**Xpo1 (Exportin-1), Mus musculus (entries 1 to 222 of 445)**

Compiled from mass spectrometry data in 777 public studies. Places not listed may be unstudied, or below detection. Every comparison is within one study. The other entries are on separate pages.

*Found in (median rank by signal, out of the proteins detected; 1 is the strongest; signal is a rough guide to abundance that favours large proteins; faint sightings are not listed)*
embryo head; no. 96 of 7400 (1 study)
gastruloids; no. 100 of 5000 (1 study)
ML-1 cells; no. 120 of 7000 (1 study)
KPK cells; no. 100 of 3700 (1 study)
spermatocytes; no. 160 of 7000 (1 study)
NSC-34 cells; no. 180 of 6300 (1 study)
spinal cord stem cell cultures; no. 160 of 4900 (1 study)
spinal cord neural stem cells; no. 170 of 5400 (1 study)
Th2 cells; no. 200 of 7200 (2 studies, 82 to 310)
B16-F10 cells; no. 210 of 7400 (1 study)
dendritic cells; no. 68 of 560 (1 study)
LLC cells; no. 220 of 5500 (1 study)
activated B cells; no. 270 of 7800 (2 studies, 200 to 330)
KP-1 cells; no. 180 of 3600 (1 study)
B16 cells; no. 230 of 5600 (1 study)
somites; no. 280 of 7500 (1 study)
activated splenocytes; no. 230 of 5000 (1 study)
neocortex; no. 230 of 5100 (1 study)
anterior presomitic mesoderm; no. 290 of 7500 (1 study)
lymph node T cells; no. 280 of 7000 (1 study)
iKras PDAC cells; no. 240 of 5100 (1 study)
AML cells; no. 260 of 5600 (1 study)
immortalized macrophages; no. 240 of 4900 (1 study)
head; no. 280 of 5800 (1 study)
T-cell blasts; no. 240 of 4100 (1 study)
spermatogonia; no. 290 of 5900 (2 studies, 220 to 370)
posterior presomitic mesoderm; no. 330 of 7400 (1 study)
cortical projection neurons; no. 150 of 1400 (1 study)
bone marrow pro/pre-B cells; no. 260 of 4200 (1 study)
cortical neurons (Mus musculus with West Nile virus); no. 280 of 4800 (1 study)
muscle satellite cells; no. 210 of 2700 (1 study)
retinal progenitor cells; no. 300 of 4700 (1 study)
CGR8 cells; no. 340 of 6000 (1 study)
lung fibroblasts; no. 370 of 7100 (1 study)
Ba/F3 cells; no. 320 of 4900 (3 studies, 240 to 340)
lens fiber cells; no. 220 of 2300 (1 study)
N9 microglia; no. 370 of 6300 (1 study)
tail tendon; no. 230 of 2300 (1 study)
spleen B cells; no. 360 of 5900 (2 studies, 290 to 430)
cytotoxic T cells; no. 380 of 6600 (5 studies, 350 to 570)
testis; no. 340 of 5200 (9 studies, middle half 300 to 410)
embryonic stem cells; no. 340 of 4900 (26 studies, middle half 180 to 660)
MH22a cells; no. 390 of 6300 (1 study)
blood progenitor cells; no. 450 of 8300 (1 study)
glomeruli; no. 500 of 9700 (1 study)
LM3 cells; no. 390 of 5800 (1 study)
B cells; no. 400 of 6000 (3 studies, 100 to 450)
fibroblasts; no. 420 of 6400 (2 studies, 300 to 530)
round spermatids; no. 410 of 6100 (2 studies, 290 to 540)
MutuDC cells; no. 430 of 6400 (1 study)
bone marrow inflammatory monocytes; no. 440 of 6700 (1 study)
mini-oocytes; no. 420 of 6000 (1 study)
preosteoclasts; no. 410 of 5600 (1 study)
Th17 cells; no. 380 of 4600 (2 studies, 290 to 470)
CD4+ T cells; no. 450 of 6100 (9 studies, middle half 430 to 670)
thymus; no. 510 of 7800 (3 studies, 450 to 670)
Hoxb8 progenitor cells; no. 400 of 4800 (1 study)
T cells; no. 430 of 5100 (4 studies, 220 to 660)
forebrain; no. 530 of 7600 (1 study)
reticulocytes; no. 280 of 2000 (1 study)
liver endothelial cells; no. 400 of 4100 (1 study)
activated CD4+ T cells; no. 420 of 4600 (2 studies, 370 to 470)
lens; no. 370 of 3100 (2 studies, 210 to 530)
Pfa1 cells; no. 430 of 4100 (1 study)
8-cell embryo; no. 290 of 1900 (4 studies, 270 to 680)
spleen T cells; no. 390 of 3300 (1 study)
back skin; no. 410 of 3600 (1 study)
neural retina; no. 540 of 6200 (2 studies, 340 to 740)
NIH-3T3 cells; no. 480 of 4600 (8 studies, middle half 350 to 830)
CLU177 cells; no. 460 of 4100 (1 study)
cortical cultures; no. 470 of 4200 (1 study)
blastocyst; no. 470 of 4200 (5 studies, 320 to 1800)
lung tumor; no. 530 of 5000 (2 studies, 340 to 710)
diaphragm; no. 590 of 6100 (1 study)
cortical cultures (Mus musculus with Human alphaherpesvirus 1); no. 480 of 4100 (1 study)
liver sinusoidal endothelial cells; no. 610 of 6500 (1 study)
neural progenitor cells; no. 370 of 2400 (3 studies, 130 to 520)
colon (Mus musculus with Citrobacter rodentium); no. 530 of 4700 (1 study)
ovary; no. 650 of 6900 (2 studies, 420 to 880)
lung neutrophils; no. 500 of 4000 (2 studies, 410 to 590)
activated T cells; no. 380 of 2300 (1 study)
alveolar type 2 cells; no. 490 of 3700 (1 study)
CD8+ T cells; no. 660 of 6500 (15 studies, middle half 380 to 900)
neural stem cells; no. 490 of 3600 (4 studies, 240 to 670)
skin fibroblasts; no. 600 of 5400 (1 study)
prefrontal cortex; no. 630 of 5600 (4 studies, 290 to 1200)
bone marrow monocytes; no. 540 of 4100 (1 study)
naive CD4+ T cells; no. 500 of 3500 (4 studies, 100 to 650)
NCU10K cells; no. 510 of 3600 (1 study)
4-cell embryo; no. 360 of 1700 (4 studies, 310 to 930)
Hoxb8-derived neutrophils; no. 540 of 3900 (1 study)
cortical astrocytes; no. 540 of 3900 (2 studies, 420 to 660)
spinal cord macrophages; no. 800 of 8400 (1 study)
2-cell embryo; no. 380 of 1800 (2 studies, 340 to 410)
pre-B cells; no. 480 of 3000 (2 studies, 380 to 580)
alveolar macrophages; no. 560 of 4000 (1 study)
podocytes; no. 650 of 5500 (2 studies, 560 to 740)
preCFU-E bone marrow progenitors; no. 590 of 4400 (1 study)
fetal liver HSPCs; no. 550 of 3800 (1 study)
spleen; no. 710 of 6300 (12 studies, middle half 340 to 940)
colon epithelium (Mus musculus with Citrobacter rodentium); no. 720 of 6300 (1 study)
naive CD8+ T cells; no. 620 of 4700 (2 studies, 490 to 760)
forepaw; no. 540 of 3500 (1 study)
pluripotent stem cells; no. 760 of 7000 (1 study)
ileum; no. 570 of 3800 (2 studies, 430 to 700)
bEnd.3 cells; no. 680 of 5300 (2 studies, 380 to 970)
colon epithelial cells; no. 640 of 4700 (5 studies, 440 to 1800)
embryo; no. 690 of 5400 (2 studies, 250 to 1100)
kidney medullary cells; no. 610 of 4200 (1 study)
granulosa cells; no. 540 of 3200 (1 study)
glomerular endothelial cells; no. 600 of 4000 (1 study)
bone marrow neutrophils; no. 600 of 4000 (3 studies, 390 to 1400)
preMegE bone marrow progenitors; no. 620 of 4200 (1 study)
intestinal organoids; no. 650 of 4600 (3 studies, 360 to 840)
thalamus; no. 690 of 5200 (2 studies, 550 to 820)
mIMCD-3 cells; no. 680 of 5100 (2 studies, 660 to 710)
distal colon; no. 740 of 6000 (1 study)
gastric epithelial cells; no. 640 of 4400 (1 study)
cortico-hippocampal neurons; no. 600 of 3800 (1 study)
pericytes; no. 700 of 5000 (1 study)
BMA3.1A7 cells; no. 730 of 5500 (1 study)
tenocytes; no. 780 of 6200 (1 study)
natural killer cells; no. 670 of 4600 (2 studies, 620 to 720)
forebrain excitatory neurons; no. 680 of 4700 (1 study)
marginal zone B cells; no. 710 of 4900 (1 study)
peritoneal exudate cells; no. 700 of 4700 (1 study)
splenic marginal zone B cells; no. 710 of 4900 (1 study)
peritoneal mast cells; no. 700 of 4700 (1 study)
MPC3 cells; no. 520 of 2500 (1 study)
morula; no. 510 of 2400 (4 studies, 270 to 1000)
1-cell embryo; no. 460 of 2000 (2 studies, 460 to 470)
J774A.1 cells; no. 800 of 5900 (1 study)
blood basophils; no. 640 of 3700 (1 study)
hippocampal slice culture; no. 440 of 1800 (1 study)
embryonic fibroblasts; no. 730 of 4800 (26 studies, middle half 320 to 1000)
C2C12 cells; no. 820 of 6100 (2 studies, 610 to 1000)
MEF cells; no. 760 of 5100 (1 study)
germinal vesicle oocytes; no. 660 of 3800 (2 studies, 540 to 780)
cardiac outflow tract; no. 850 of 6200 (1 study)
proximal colon; no. 830 of 5900 (1 study)
mesangial cells; no. 640 of 3500 (1 study)
cortex; no. 800 of 5400 (2 studies, 690 to 910)
inhibitory forebrain neurons; no. 670 of 3800 (1 study)
full-grown oocytes; no. 620 of 3200 (2 studies, 510 to 720)
aortic arch; no. 450 of 1700 (1 study)
primary myoblasts; no. 790 of 5000 (2 studies, 750 to 830)
embryonic cerebral cortex; no. 880 of 6200 (2 studies, 620 to 1100)
hepatoma cells; no. 1000 of 8600 (1 study)
immortalized bone marrow-derived macrophages; no. 760 of 4400 (5 studies, 390 to 1700)
hepatocellular carcinoma tumor; no. 380 of 1100 (1 study)
splenic CD4+ T cells; no. 470 of 1700 (1 study)
EpH4 cells; no. 490 of 1800 (1 study)
pancreatic cancer cells; no. 970 of 7100 (1 study)
retina; no. 640 of 3000 (15 studies, middle half 500 to 930)
BV-2 cells; no. 900 of 6000 (5 studies, 510 to 970)
blood myeloid cells; no. 900 of 6000 (1 study)
metaphase II oocytes; no. 470 of 1600 (1 study)
CT26 cells; no. 540 of 2100 (1 study)
primary neurons; no. 1100 of 9200 (1 study)
monocytic MDSCs; no. 510 of 1900 (1 study)
lung adenocarcinoma cells; no. 880 of 5500 (1 study)
rod photoreceptors; no. 380 of 1100 (1 study)
muscle stem cells; no. 910 of 5900 (2 studies, 790 to 1000)
Pfa1 embryonic fibroblasts; no. 520 of 1900 (1 study)
IMG microglial cells; no. 1100 of 7700 (2 studies, 1000 to 1100)
stomach; no. 1100 of 7700 (3 studies, 840 to 2000)
bone marrow; no. 810 of 4400 (4 studies, 590 to 1300)
lymph node fibroblastic reticular cells; no. 640 of 2800 (1 study)
E0771 cells; no. 950 of 6000 (1 study)
ventral tegmental area; no. 700 of 3200 (1 study)
RAW264.7 cells; no. 860 of 4900 (5 studies, 340 to 1100)
pancreatic cancer organoids; no. 890 of 5100 (1 study)
Hoxb8-FL cells; no. 640 of 2600 (1 study)
γδT17 cells; no. 980 of 6100 (1 study)
pancreatic epithelial cells; no. 930 of 5400 (1 study)
midbrain; no. 920 of 5100 (1 study)
bone marrow-derived macrophages; no. 770 of 3600 (13 studies, middle half 380 to 1200)
cultured microglia; no. 1100 of 7000 (1 study)
GT1-7 cells; no. 790 of 3700 (1 study)
leukemia stem cells; no. 1000 of 6100 (2 studies, 470 to 1600)
oocytes; no. 800 of 3600 (5 studies, 490 to 1100)
calvaria; no. 900 of 4600 (1 study)
hippocampal neurons; no. 1100 of 7300 (2 studies, 1100 to 1200)
reprogrammed hepatocytes; no. 830 of 3800 (1 study)
cortical GFP-negative cells; no. 840 of 3900 (2 studies, 660 to 1000)
AML12 cells; no. 860 of 4100 (3 studies, 340 to 890)
RAW264.7 cells (Mus musculus with Streptococcus suis); no. 720 of 2800 (1 study)
Neuro-2a cells; no. 980 of 5200 (4 studies, 480 to 1200)
lung; no. 1000 of 5700 (18 studies, middle half 790 to 1400)
forearm bone; no. 1100 of 6400 (1 study)
Y1 cells; no. 800 of 3400 (1 study)
muscle; no. 820 of 3500 (2 studies, 740 to 920)
peripheral nerve; no. 760 of 2900 (1 study)
cancer-associated fibroblasts; no. 1000 of 5500 (1 study)
calvarial osteoblasts; no. 980 of 4800 (1 study)
microglia; no. 1000 of 5600 (10 studies, middle half 720 to 1300)
brain; no. 990 of 5000 (43 studies, middle half 700 to 1300)
quadriceps muscle; no. 800 of 3100 (3 studies, 760 to 1600)
paw skin; no. 1200 of 6900 (2 studies, 1000 to 1400)
hematopoietic progenitor cells; no. 1200 of 6600 (1 study)
orthotopic ovarian tumor; no. 440 of 930 (1 study)
thoracic aorta; no. 1300 of 7900 (1 study)
corpus callosum; no. 1000 of 5100 (2 studies, 640 to 1500)
dentate gyrus granule cell layer; no. 900 of 3700 (1 study)
dentate gyrus; no. 1000 of 4700 (1 study)
TtT/GF cells; no. 660 of 2000 (1 study)
olfactory bulb; no. 1000 of 4800 (2 studies, 630 to 1500)
colon; no. 890 of 3400 (11 studies, middle half 810 to 1200)
cortical neurons; no. 1100 of 4900 (9 studies, middle half 470 to 1200)
heart left ventricle; no. 1000 of 4200 (5 studies, 660 to 2300)
pelvis; no. 1200 of 6100 (1 study)
osteoclasts; no. 920 of 3400 (1 study)
lacrimal gland; no. 600 of 1500 (1 study)
oocytes and preimplantation embryos; no. 800 of 2600 (1 study)
MII oocytes; no. 1100 of 5200 (3 studies, 400 to 1800)
3T3-L1 adipocytes; no. 870 of 3000 (1 study)
cortical thymic epithelial cells; no. 870 of 2900 (1 study)
cerebral cortex; no. 1100 of 4500 (15 studies, middle half 750 to 1400)
small cell lung cancer cells; no. 1200 of 5700 (1 study)
peritoneal macrophages; no. 1400 of 6800 (1 study)
synovial fluid; no. 720 of 2000 (1 study)
dorsal root ganglion; no. 1500 of 7900 (3 studies, 910 to 1500)